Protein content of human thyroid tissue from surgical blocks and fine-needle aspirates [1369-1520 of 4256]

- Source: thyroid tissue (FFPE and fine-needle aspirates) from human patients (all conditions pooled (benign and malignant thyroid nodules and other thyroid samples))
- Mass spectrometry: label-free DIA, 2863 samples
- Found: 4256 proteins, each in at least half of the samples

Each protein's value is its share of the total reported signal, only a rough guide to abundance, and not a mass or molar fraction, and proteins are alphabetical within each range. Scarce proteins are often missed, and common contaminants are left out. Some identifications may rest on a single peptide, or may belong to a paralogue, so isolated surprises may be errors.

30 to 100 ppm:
- Palmitoyl-protein thioesterase ABHD10, mitochondrial (ABHD10)
- Abl interactor 1 (ABI1)
- Golgi resident protein GCP60 (ACBD3)
- Aminoacylase-1 (ACY1)
- ADP-ribosylhydrolase ARH3 (ADPRS)
- AH receptor-interacting protein (AIP)
- Aldehyde dehydrogenase family 16 member A1 (ALDH16A1)
- Delta-1-pyrroline-5-carboxylate dehydrogenase, mitochondrial (ALDH4A1)
- AP-1 complex subunit mu-1 (AP1M1)
- Apolipoprotein D (APOD)
- ADP-ribosylation factor-like protein 3 (ARL3)
- ATPase family AAA domain-containing protein 3A (ATAD3A)
- Atlastin-3 (ATL3)
- Large proline-rich protein BAG6 (BAG6)
- Brain acid soluble protein 1 (BASP1)
- Biogenesis of lysosome-related organelles complex 1 subunit 2 (BLOC1S2)
- BolA-like protein 2 (BOLA2)
- 3'(2'),5'-bisphosphate nucleotidase 1 (BPNT1)
- UPF0764 protein C16orf89 (C16orf89)
- Complement C1q subcomponent subunit B (C1QB)
- Complement C1s subcomponent (C1S)
- Multifunctional protein CAD (CAD)
- Leukocyte surface antigen CD47 (CD47)
- CDGSH iron-sulfur domain-containing protein 1 (CISD1)
- Clathrin light chain B (CLTB)
- COMM domain-containing protein 2 (COMMD2)
- Coactosin-like protein (COTL1)
- Cleavage and polyadenylation specificity factor subunit 6 (CPSF6)
- Casein kinase I isoform alpha (CSNK1A1)
- Casein kinase II subunit alpha (CSNK2A1)
- Pro-cathepsin H (CTSH)
- Drebrin (DBN1)
- Probable ATP-dependent RNA helicase DDX46 (DDX46)
- Deoxyribose-phosphate aldolase (DERA)
- Protein dpy-30 homolog (DPY30)
- Cytoplasmic dynein 1 light intermediate chain 2 (DYNC1LI2)
- Eukaryotic translation initiation factor 3 subunit G (EIF3G)
- Eukaryotic translation initiation factor 3 subunit I (EIF3I)
- ER membrane protein complex subunit 2 (EMC2)
- Echinoderm microtubule-associated protein-like 4 (EML4)
- Endoplasmic reticulum aminopeptidase 1 (ERAP1)
- Protein FAM98B (FAM98B)
- FERM, ARHGEF and pleckstrin domain-containing protein 1 (FARP1)
- Fibulin-7 (FBLN7)
- Fermitin family homolog 2 (FERMT2)
- Peptidyl-prolyl cis-trans isomerase FKBP9 (FKBP9)
- Stalled ribosome sensor GCN1 (GCN1)
- Elongation factor G, mitochondrial (GFM1)
- GTPase IMAP family member 4 (GIMAP4)
- Beta-galactosidase (GLB1)
- Golgi apparatus protein 1 (GLG1)
- Glutathione S-transferase Mu 2 (GSTM2)
- Glycogenin-1 (GYG1)
- Hydroxymethylglutaryl-CoA lyase, mitochondrial (HMGCL)
- Heat shock factor-binding protein 1 (HSBP1)
- Heat shock protein beta-6 (HSPB6)
- Isoleucine--tRNA ligase, mitochondrial (IARS2)
- Insulin-like growth factor-binding protein 7 (IGFBP7)
- Immunoglobulin heavy variable 3-49 (IGHV3-49)
- Immunoglobulin superfamily member 1 (IGSF1)
- Integrin beta-2 (ITGB2)
- Integrin beta-4 (ITGB4)
- KN motif and ankyrin repeat domain-containing protein 2 (KANK2)
- Sickle tail protein homolog (KIAA1217)
- Kinectin (KTN1)
- La-related protein 1 (LARP1)
- LIM domain and actin-binding protein 1 (LIMA1)
- Prolow-density lipoprotein receptor-related protein 1 (LRP1)
- Microtubule-actin cross-linking factor 1, isoforms 1/2/3/4/5 (MACF1)
- Protein mago nashi homolog 2 (MAGOHB)
- Epididymis-specific alpha-mannosidase (MAN2B2)
- Muscleblind-like protein 1 (MBNL1)
- 3-mercaptopyruvate sulfurtransferase (MPST)
- Myeloid-derived growth factor (MYDGF)
- Nicotinamide phosphoribosyltransferase (NAMPT)
- N-acetylneuraminate-9-phosphate synthase (NANS)
- Nicastrin (NCSTN)
- NADH dehydrogenase [ubiquinone] 1 alpha subcomplex subunit 10, mitochondrial (NDUFA10)
- NADH dehydrogenase [ubiquinone] 1 beta subcomplex subunit 8, mitochondrial (NDUFB8)
- NADH dehydrogenase [ubiquinone] iron-sulfur protein 2, mitochondrial (NDUFS2)
- Neudesin (NENF)
- Omega-amidase NIT2 (NIT2)
- BOS complex subunit NOMO3 (NOMO3)
- 5'-nucleotidase (NT5E)
- Nuclear pore complex protein Nup93 (NUP93)
- Dynamin-like GTPase OPA1, mitochondrial (OPA1)
- Osteoclast-stimulating factor 1 (OSTF1)
- Immunoglobulin kappa light chain (P0DOX7)
- Polyadenylate-binding protein 4 (PABPC4)
- Propionyl-CoA carboxylase alpha chain, mitochondrial (PCCA)
- ProSAAS (PCSK1N)
- Programmed cell death protein 10 (PDCD10)
- Programmed cell death protein 5 (PDCD5)
- Protein disulfide-isomerase A5 (PDIA5)
- Phosphoacetylglucosamine mutase (PGM3)
- PITH domain-containing protein 1 (PITHD1)
- POTE ankyrin domain family member E (POTEE)
- Peptidyl-prolyl cis-trans isomerase-like 1 (PPIL1)
- Protein phosphatase 3 catalytic subunit alpha (PPP3CA)
- 5'-AMP-activated protein kinase catalytic subunit alpha-1 (PRKAA1)
- Protein kinase C delta type (PRKCD)
- Proteasome subunit beta type-3 (PSMB3)
- 26S proteasome non-ATPase regulatory subunit 1 (PSMD1)
- 26S proteasome non-ATPase regulatory subunit 6 (PSMD6)
- Prostaglandin F2 receptor negative regulator (PTGFRN)
- Receptor-type tyrosine-protein phosphatase C (PTPRC)
- Putative peptidyl-tRNA hydrolase PTRHD1 (PTRHD1)
- Peroxidasin homolog (PXDN)
- Sulfhydryl oxidase 1 (QSOX1)
- Ran-specific GTPase-activating protein (RANBP1)
- Protein RCC2 (RCC2)
- RNA-binding protein RO60 (RO60)
- Large ribosomal subunit protein eL30 (RPL30)
- Protein S100-A8 (S100A8)
- Spliceosome associated factor 3, U4/U6 recycling protein (SART3)
- Retinoid-inducible serine carboxypeptidase (SCPEP1)
- Septin-8 (SEPTIN8)
- Heparin cofactor 2 (SERPIND1)
- Splicing factor 3A subunit 3 (SF3A3)
- Tricarboxylate transport protein, mitochondrial (SLC25A1)
- Electrogenic aspartate/glutamate antiporter SLC25A12, mitochondrial (SLC25A12)
- SWI/SNF-related matrix-associated actin-dependent regulator of chromatin subfamily A member 5 (SMARCA5)
- Acid sphingomyelinase-like phosphodiesterase 3b (SMPDL3B)
- WD40 repeat-containing protein SMU1 (SMU1)
- U5 small nuclear ribonucleoprotein 40 kDa protein (SNRNP40)
- Spectrin alpha chain, erythrocytic 1 (SPTA1)
- Spectrin beta chain, erythrocytic (SPTB)
- Proto-oncogene tyrosine-protein kinase Src (SRC)
- Protein SGT1 homolog (SUGT1)
- Transcription elongation regulator 1 (TCERG1)
- AP-4 complex accessory subunit Tepsin (TEPSIN)
- Thrombospondin-2 (THBS2)
- Metalloproteinase inhibitor 3 (TIMP3)
- Tight junction protein 1 (TJP1)
- Transmembrane emp24 domain-containing protein 2 (TMED2)
- Protein disulfide-isomerase TMX3 (TMX3)
- Thioredoxin-related transmembrane protein 4 (TMX4)
- DNA topoisomerase 1 (TOP1)
- Quinone oxidoreductase PIG3 (TP53I3)
- Trafficking protein particle complex subunit 3 (TRAPPC3)
- Translin (TSN)
- Tubulin gamma-1 chain (TUBG1)
- Ubiquitin-conjugating enzyme E2 D3 (UBE2D3)
- Ubiquitin carboxyl-terminal hydrolase isozyme L3 (UCHL3)
- Ubiquitin-fold modifier-conjugating enzyme 1 (UFC1)
- Regulator of nonsense transcripts 1 (UPF1)
- Vacuolar protein sorting-associated protein 4A (VPS4A)
- von Willebrand factor A domain-containing protein 5A (VWA5A)
- von Willebrand factor (VWF)
- Actin-binding protein WASF2 (WASF2)
- 5'-3' exoribonuclease 2 (XRN2)
- Transcriptional coactivator YAP1 (YAP1)